== Salmonella enterica ppiA peptidyl-prolyl cis-trans isomerase ==

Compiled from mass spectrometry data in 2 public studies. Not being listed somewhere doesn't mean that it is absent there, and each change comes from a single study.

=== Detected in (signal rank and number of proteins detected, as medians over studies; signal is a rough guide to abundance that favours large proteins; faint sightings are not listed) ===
- cultured cells [no. 310 of 1600 (2 studies, 120 to 490)]

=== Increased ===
- 1 mM 3-methylindole vs mock [Salmonella enterica serovar Typhimurium SL1344 cultures grown in LB 0.3 M NaCl for 4 h]: 1.5-fold (n=4)
- 1 mM 6-methylindole vs mock [Salmonella enterica serovar Typhimurium SL1344 cultures grown in LB 0.3 M NaCl for 4 h]: 1.4-fold (n=4)